== At5g36230, ARM repeat superfamily protein, Arabidopsis thaliana [AT5G36230] ==

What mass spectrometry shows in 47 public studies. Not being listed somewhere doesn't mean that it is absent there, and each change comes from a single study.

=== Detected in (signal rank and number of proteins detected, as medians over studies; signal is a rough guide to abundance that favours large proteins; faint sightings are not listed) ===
  mature pollen	no. 440 of 3700 (1 study)
  cultured cells	no. 630 of 4700 (2 studies, 580 to 680)
  seed	no. 1200 of 7800 (1 study)
  root	no. 1100 of 6600 (3 studies, 490 to 1500)
  shoot	no. 940 of 3700 (3 studies, 750 to 1800)
  leaf trichomes	no. 580 of 940 (1 study)
  whole plant	no. 1500 of 4600 (5 studies, 1000 to 1900)
  rosette	no. 1000 of 2000 (2 studies, 760 to 1200)
  seedling	no. 1500 of 3900 (16 studies, middle half 1100 to 1800)
  leaf	no. 1200 of 2500 (7 studies, 1100 to 1700)
  seedling (Arabidopsis thaliana with Actinacidiphila cocklensis)	no. 1300 of 2400 (1 study)
  seedling (Arabidopsis thaliana with Actinacidiphila bryophytorum)	no. 1300 of 2400 (1 study)
  leaf epidermis	no. 1700 of 3700 (1 study)
  dry seed	no. 1700 of 2800 (1 study)
  leaf epidermis (Arabidopsis thaliana with Fusarium graminearum)	no. 2200 of 3600 (1 study)

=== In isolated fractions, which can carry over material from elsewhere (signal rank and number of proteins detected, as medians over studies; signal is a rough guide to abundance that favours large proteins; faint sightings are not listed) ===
  cell suspension culture, soluble fraction	no. 480 of 6000 (1 study)
  cultured cells, clathrin-coated vesicles	no. 620 of 3400 (1 study)
  inflorescence, nuclei-enriched extract	no. 610 of 3200 (1 study)
  seed, monosomes	no. 1600 of 6300 (1 study)

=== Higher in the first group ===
  pNHP1 line vs wild type — leaves of 28-day-old Arabidopsis thaliana plants — 2.3-fold (n=3)
  pNHP2 line vs wild type — leaves of 28-day-old Arabidopsis thaliana plants — 2-fold (n=3)
  imbibed (48 h) vs freshly harvested seeds, polysomal fraction — seeds of Arabidopsis thaliana accession Col-0 — 3.9-fold (n=3)

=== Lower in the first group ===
  gnat7 knockout vs wild type — rosette leaves of 7-week-old Arabidopsis thaliana Col-0 plants grown in short days — 1.5-fold (n=4)
  Cvi-0 vs Col-0, imbibed seeds, monosomal fraction — seeds of Arabidopsis thaliana accession Cvi-0 vs seeds of Arabidopsis thaliana accession Col-0 — 1.7-fold (n=3)
  Cvi-0 vs Col-0, imbibed seeds, polysomal fraction — seeds of Arabidopsis thaliana accession Cvi-0 vs seeds of Arabidopsis thaliana accession Col-0 — 2.2-fold (n=3)
  carbon starvation vs control with carbon — Arabidopsis thaliana Col-0 plants — 2.6-fold (n=4)
  carbon starvation vs control with carbon, in atg5 knockout — Arabidopsis thaliana plants — 1.6-fold (n=4)
  carbon starvation vs control with carbon, in atg7 knockout — Arabidopsis thaliana plants — 1.5-fold (n=4)
  nitrogen starvation vs control with nitrogen, in atg7 knockout — Arabidopsis thaliana plants — 1.5-fold (n=4)
  carbon starvation vs control with carbon, in atg8 nine-gene mutant — Arabidopsis thaliana plants — 1.8-fold (n=4)

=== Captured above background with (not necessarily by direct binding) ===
  YFP-RH3 pull-down vs untransformed control, Pst DC3000 (HopZ1a) inoculated — anti-GFP pull-downs from leaves of adult Arabidopsis thaliana plants inoculated with Pseudomonas syringae pv. tomato DC3000 (HopZ1a) — 3-fold (n=3)
  SWP73A-YFP pull-down vs YFP-only control — anti-GFP pull-downs from three-week-old Arabidopsis thaliana plants — 2.5-fold (n=6)
  SWP73B-YFP pull-down vs YFP-only control — anti-GFP pull-downs from three-week-old Arabidopsis thaliana plants — 2.6-fold (n=6)
  SWI3D-YFP pull-down vs YFP-only control — anti-GFP pull-downs from three-week-old Arabidopsis thaliana plants — 2.9-fold (n=3)